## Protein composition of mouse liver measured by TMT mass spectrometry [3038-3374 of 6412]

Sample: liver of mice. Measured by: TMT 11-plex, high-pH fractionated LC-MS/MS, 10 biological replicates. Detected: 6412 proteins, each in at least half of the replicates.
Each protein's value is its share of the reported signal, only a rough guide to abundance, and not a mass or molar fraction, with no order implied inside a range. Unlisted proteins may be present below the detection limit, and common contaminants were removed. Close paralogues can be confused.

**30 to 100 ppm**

| gene name | accession |
| --- | --- |
| Aamdc | D3YZD8 |
| Aamp | J3QN89 |
| Abcg5 | Q7TSR8 |
| Acap2 | D4AFX6 |
| Acat2 | Q8CAY6 |
| Acot3 | Q53YL1 |
| Acot8 | Q3U965 |
| Acot9 | Q9R0X4 |
| Acp5 | Q05117 |
| Acsl3 | Q9CZW4 |
| Actl6a | Q505L1 |
| Adam10 | O35598 |
| Adpgk | A0A1L1SSF2 |
| Aftph | Q80WT5 |
| Agfg2 | Q3U2K8 |
| Agrn | M0QWP1 |
| Ahnak2 | F7DBB3 |
| Akap8 | Q059U9 |
| Alkbh3 | Q8K1E6 |
| Amfr | Q3U007 |
| Ankle2 | Q6P1H6 |
| Ankzf1 | J3QM81 |
| Apoa2 | A7YL62 |
| Arhgap17 | Q3UIA2 |
| Arhgef10l | A2AWP8 |
| Arhgef18 | Q6P9R4 |
| Arih1 | Q9Z1K5 |
| Arih2 | Q3TK92 |
| Arl3 | Q543P7 |
| Arpin | Q9D0A3 |
| Arrb2 | Q91YI4 |
| Ascc1 | Q9D8Z1 |
| Atpaf1 | H3BLL2 |
| B7U582 | B7U582 |
| Bag1 | A0A1L1SRT0 |
| BC017158 | A0A0R4J0B5 |
| Bcas3 | B1AR74 |
| Bco2 | Q3KNZ2 |
| Bpnt2 | Q80V26 |
| Braf | P28028 |
| C1rl | Q3UZ09 |
| C1s1 | E9Q6C2 |
| Camsap3 | Q80VC9 |
| Carhsp1 | Q3UD53 |
| Cars2 | Q8BYM8 |
| Cavin1 | O54724 |
| Cbx1 | P83917 |
| Ccz1 | Q8C1Y8 |
| Cdc42ep4 | Q9JM96 |
| Cdk5 | P49615 |
| Cdk6 | Q64261 |
| Cdkn2aip | Q8BI72 |
| Cdkn2c | Q60772 |
| Cebpa | P53566 |
| Cggbp1 | Q8BHG9 |
| Chac2 | Q9CQG1 |
| Chid1 | A0A0R4J242 |
| Chil3 | O35744 |
| Chkb | O55229 |
| Chmp3 | Q9CQ10 |
| Cideb | O70303 |
| Ckm | P07310 |
| Clptm1 | Q8VBZ3 |
| Cnn2 | Q543F3 |
| Cnot2 | A0A1S6GWJ6 |
| Cnot9 | Q9JKY0 |
| Cog2 | Q3TAN4 |
| Cog5 | Q8C0L8 |
| Copz1 | P61924 |
| Coq8b | E9QLB8 |
| Cpb2 | Q9JHH6 |
| Crnkl1 | P63154 |
| Ctif | E9Q1U6 |
| Cuta | Q9CQ89 |
| Cyp20a1 | Q8BKE6 |
| Dag1 | Q544G5 |
| Dcaf1 | Q80TR8 |
| Dctn4 | Q8CBY8 |
| Ddrgk1 | Q80WW9 |
| Dhcr7 | A0A140LIT2 |
| Dhodh | O35435 |
| Dhrs3 | O88876 |
| Dhx16 | G3X8X0 |
| Dhx38 | Q80X98 |
| Diablo | Q7TPS3 |
| Dip2b | Q3UH60 |
| Dnajb6 | O54946 |
| Dnajc1 | Q61712 |
| Dnajc25 | A2ALW5 |
| Dnase2a | Q3UM14 |
| Dnttip2 | Q8R2M2 |
| Dpt | Q9QZZ6 |
| Dtd1 | Q9DD18 |
| Dusp3 | B1AQF4 |
| Dync1i2 | Q3TPJ8 |
| Ebna1bp2 | Q9D903 |
| Edem3 | A0A087WR24 |
| Efr3a | A0A1D5RLL3 |
| Eloc | A0A087WNT1 |
| Elovl2 | Q9JLJ4 |
| Emc10 | A0A0X1KG67 |
| Emc3 | Q99KI3 |
| Exoc3 | Q6KAR6 |
| Exoc6 | Q3U9D6 |
| Exoc6b | A6H5Z3 |
| Exosc6 | Q8BTW3 |
| F12 | Q80YC5 |
| F13a1 | Q3V3W7 |
| Fam162a | Q9D6U8 |
| Fam98c | E9PYD1 |
| Fau | P62862 |
| Fbxo4 | Q8CHQ0 |
| Fhit | E9PZ91 |
| Fkbp9 | Q9Z247 |
| Foxk1 | P42128 |
| Fth1 | P09528 |
| Fto | Q8BGW1 |
| Ftsj3 | Q9DBE9 |
| Gatad2a | E9QMN5 |
| Gfer | P56213 |
| Gid8 | Q9D7M1 |
| Gjb1 | P28230 |
| Gm20671 | F6TVX7 |
| Gmpr2 | Q99L27 |
| Gnl1 | P36916 |
| Gosr1 | O88630 |
| Gprin3 | Q8BWS5 |
| Gvin1 | L7N451 |
| Gyg | K3W4S6 |
| Hcls1 | P49710 |
| Hdac2 | A0A0R4J008 |
| Hmgb2 | P30681 |
| Hnf4a | P49698 |
| Hspa12a | Q8K0U4 |
| Hspa14 | Q99M31 |
| Htra2 | Q3UJR3 |
| Ifrd2 | Q9D8U0 |
| Igh | Q58E61 |
| Ikbkb | O88351 |
| Ikbkg | Q7TSS3 |
| Inpp5a | Q7TNC9 |
| Inpp5f | Q8CDA1 |
| Ints1 | A0A0G2JH17 |
| Irf6 | P97431 |
| Irgm2 | A0A140LIF8 |
| Irgq | Q8VIM9 |
| Isoc2b | Q9DCC7 |
| Itgb2 | P11835 |
| Kctd12 | A0A0R4J2B2 |
| Kpna2 | Q52L97 |
| Larp7 | Q05CL8 |
| Lgals3bp | Q07797 |
| Lias | Q8CCZ4 |
| Lims1 | E9QP62 |
| Lmf1 | Q3U3R4 |
| Lpin2 | E9PWN0 |
| Lsm14a | Q8K2F8 |
| Lsm2 | O35901 |
| Lsm6 | P62313 |
| Luc7l | Q9CYI4 |
| M6pr | P24668 |
| Maip1 | Q8BHE8 |
| Map4k5 | E9PX30 |
| Mapkapk2 | P49138 |
| Mapre2 | Q8R001 |
| Marcks | P26645 |
| Marcksl1 | P28667 |
| Mark3 | A0A1Y7VNZ6 |
| Masp2 | Q91WP0 |
| Mettl13 | Q91YR5 |
| Mff | A0A1S6GWG0 |
| Mif4gd | Q3UBZ5 |
| Mkrn2 | Q9ERV1 |
| Mrpl27 | Q99N92 |
| Mrpl4 | Q9DCU6 |
| Mrpl43 | Q5RL20 |
| Mrpl50 | Q8VDT9 |
| Mrps16 | Q9CPX7 |
| Mrps18c | Q8R2L5 |
| Mrps2 | Q924T2 |
| Mrtfb | G3X8R8 |
| Msrb2 | Q78J03 |
| Mthfd1l | Q3V3R1 |
| Myo5b | G3X9Y9 |
| Naaladl2 | A0A0N4SUJ3 |
| Nasp | B1AU75 |
| Ndufs6 | P52503 |
| Necap1 | Q571F3 |
| Nelfb | Q8C4Y3 |
| Nfic | Q3UHA6 |
| Nfkb1 | P25799 |
| Ngp | O08692 |
| Nid1 | P10493 |
| Nipsnap3b | Q9CQE1 |
| Nme1 | Q5NC81 |
| Nostrin | Q6WKZ7 |
| Nt5dc3 | Q3UHB1 |
| Nudcd2 | Q9CQ48 |
| Nudt16 | Q6P3D0 |
| Nudt5 | Q9JKX6 |
| Nup35 | Q8R4R6 |
| Nup37 | Q9CWU9 |
| Nup62 | Q3TFE2 |
| Oasl1 | Q8VI94 |
| Paf1 | Q8K2T8 |
| Pald1 | B7ZMW4 |
| Pbrm1 | F8VQD1 |
| Pdcl3 | Q8BVF2 |
| Pes1 | Q5SQ20 |
| Pex3 | Q3UIG2 |
| Pex7 | P97865 |
| Pfdn1 | Q8R3R9 |
| Phactr4 | Q501J7 |
| Phpt1 | Q9DAK9 |
| Pid1 | Q3UBG2 |
| Pin1 | Q3UTI7 |
| Pla2g6 | P97819 |
| Pld4 | Q8BG07 |
| Plekhf2 | Q91WB4 |
| Plekho2 | Q8K124 |
| Pno1 | Q9CPS7 |
| Polr2c | P97760 |
| Polr2e | Q3V214 |
| Ppih | Q4G0C5 |
| Ppm1f | Q8CGA0 |
| Prepl | Q8C167 |
| Prkab1 | Q3U5I9 |
| Prkca | Q4VA93 |
| Prmt5 | A0A0R4J049 |
| Proc | P33587 |
| Prorsd1 | Q9D820 |
| Prpf3 | Q922U1 |
| Prpf4b | C7G3P2 |
| Prpsap2 | Q5SWZ0 |
| Pstpip2 | Q3U4E4 |
| Ptk2b | Q9QVP9 |
| Ptpmt1 | Q3U926 |
| Ptpn1 | P35821 |
| Ptrh2 | Q8R2Y8 |
| Pum1 | Q3UR00 |
| Q9CYI0 | Q9CYI0 |
| Qrsl1 | Q9CZN8 |
| Rab21 | Q6A0C7 |
| Rab24 | P35290 |
| Rabl3 | Q9D4V7 |
| Rad50 | P70388 |
| Rap2c | Q8BU31 |
| Rasa1 | E9PYG6 |
| Rbm3 | Q8BG13 |
| Rbm42 | Q91V81 |
| Rcn2 | Q3TE95 |
| Rint1 | Q8BZ36 |
| Rnf20 | Q5DTM8 |
| Rnf214 | Q8BFU3 |
| Rragc | Q99K70 |
| Rrm1 | P07742 |
| Rrs1 | Q80U76 |
| Rtf1 | A2AQ19 |
| S100a10 | Q3TC45 |
| Scaf11 | Q6ZPE9 |
| Scaf4 | Q7TSH6 |
| Scfd2 | Q3UPD0 |
| Sdf2l1 | Q9ESP1 |
| Selenof | A0A0R4J0K1 |
| Serpina3m | Q03734 |
| Sh3bgrl3 | Q91VW3 |
| Sik3 | Q6P4S6 |
| Slc22a18 | A0A0R4J0P7 |
| Slc37a4 | A0A1L1SUI3 |
| Smarcd2 | Q99JR8 |
| Smarce1 | O54941 |
| Snrpd3 | P62320 |
| Snu13 | Q9D0T1 |
| Srbd1 | Q497V5 |
| Srp9 | Q3UIK3 |
| Srsf10 | Q3UYX6 |
| Ssr3 | Q4FK79 |
| Stam2 | O88811 |
| Stambp | Q3TGB1 |
| Stard4 | Q80SX0 |
| Stom | P54116 |
| Stub1 | Q9WUD1 |
| Stx17 | Q9D0I4 |
| Stx18 | Q8VDS8 |
| Stxbp3 | Q60770 |
| Sult5a1 | O35402 |
| Sumo3 | Q9Z172 |
| Surf1 | Q3U3J6 |
| Surf6 | Q3V1X4 |
| Synrg | V9GX40 |
| Sypl1 | O09117 |
| Tango2 | P54797 |
| Tapbpl | Q8VD31 |
| Tbc1d17 | Q3UDU6 |
| Tbc1d5 | A0A286YDB3 |
| Tbcd | Q8BYA0 |
| Thumpd3 | P97770 |
| Timm21 | Q8CCM6 |
| Tjp3 | Q9QXY1 |
| Tm9sf2 | Q3TWB8 |
| Tmco1 | A0A0A6YVS2 |
| Tmem33 | Q9CR67 |
| Tmf1 | B9EKI3 |
| Tmx1 | Q8VBT0 |
| Tmx3 | Q8BXZ1 |
| Tnrc6b | Q8BKI2 |
| Tor1a | Q9ER39 |
| Tppp | Q7TQD2 |
| Trabd | Q99JY4 |
| Trappc13 | Q3TIR1 |
| Trip4 | Q3UJV0 |
| Tstd3 | Q9D0B5 |
| Ttc7a | Q8BGB2 |
| Ubac1 | Q8VDI7 |
| Ube2g2 | Q3UWG7 |
| Ube2r2 | Q6ZWZ2 |
| Ublcp1 | Q8BGR9 |
| Uck1 | A2AN37 |
| Uevld | Q3U1V6 |
| Vnn1 | Q9Z0K8 |
| Vnn3 | Q9QZ25 |
| Vta1 | Q9CR26 |
| Vti1b | O88384 |
| Washc1 | Q8VDD8 |
| Wasl | Q7TPN5 |
| Wbp11 | Q3U6Q1 |
| Wdfy3 | G3UYW1 |
| Wdr12 | Q4V9X1 |
| Wdr3 | Q8BHB4 |
| Wdr33 | Q8K4P0 |
| Wdr43 | Q6ZQL4 |
| Wdr91 | Q7TMQ7 |
| Xrn1 | F8VQ87 |
| Ythdc2 | B2RR83 |
| Yy1 | Q00899 |
| Zcchc8 | Q9CYA6 |
| Zfand1 | Q8BFR6 |